Title: DCTPP1 dCTP pyrophosphatase 1 in Bos taurus

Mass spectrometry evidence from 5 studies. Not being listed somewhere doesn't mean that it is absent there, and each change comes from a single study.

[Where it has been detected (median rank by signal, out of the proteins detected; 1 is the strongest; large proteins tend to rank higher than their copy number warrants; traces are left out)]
  testis — rank 1200 of 4400 (1 study)
  MDBK cells (Bos taurus with Caprine alphaherpesvirus 1) — rank 2000 of 3100 (1 study)
  MDBK cells — rank 2000 of 3100 (1 study)
  kidney — rank 3200 of 5200 (1 study)

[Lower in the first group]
  corpus luteum of German Fleckvieh dairy cows; pregnancy month 1-2 vs estrous cycle day 8-12: 1.9× (n=8)

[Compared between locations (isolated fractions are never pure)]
  Bos taurus decellularized extracellular matrix; ovarian cortex vs ovarian medulla: 1.8× higher (n=10)